# malE, periplasmic maltose-binding protein in Salmonella enterica [FQ312003.1_prot_CBW20253.1_4166]

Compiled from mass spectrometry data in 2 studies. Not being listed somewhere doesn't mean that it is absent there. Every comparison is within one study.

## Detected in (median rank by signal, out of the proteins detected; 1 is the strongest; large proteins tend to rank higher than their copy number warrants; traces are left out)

- cultured cells; rank 140 of 1600 (2 studies, 34 to 240)

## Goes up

- 1 mM 3-methylindole vs mock, in Salmonella enterica serovar Typhimurium SL1344 cultures grown in LB 0.3 M NaCl for 4 h: 1.5-fold (n=4)
- 1 mM 6-methylindole vs mock, in Salmonella enterica serovar Typhimurium SL1344 cultures grown in LB 0.3 M NaCl for 4 h: 1.6-fold (n=4)
- 1 mM 7-methylindole vs mock, in Salmonella enterica serovar Typhimurium SL1344 cultures grown in LB 0.3 M NaCl for 4 h: 1.6-fold (n=4)